glsb glutaminase, Danio rerio

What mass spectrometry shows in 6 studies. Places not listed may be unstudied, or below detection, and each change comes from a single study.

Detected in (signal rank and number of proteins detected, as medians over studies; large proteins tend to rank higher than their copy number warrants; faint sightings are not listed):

- PAC2 cells; rank 820 of 6400 (1 study)
- sperm; rank 820 of 4700 (1 study)
- larval trunk; rank 1900 of 5700 (1 study)
- larva; rank 2300 of 6000 (1 study)
- atrium; rank 2600 of 5300 (1 study)
- liver; rank 3100 of 5200 (1 study)
- ventricle; rank 3100 of 5000 (1 study)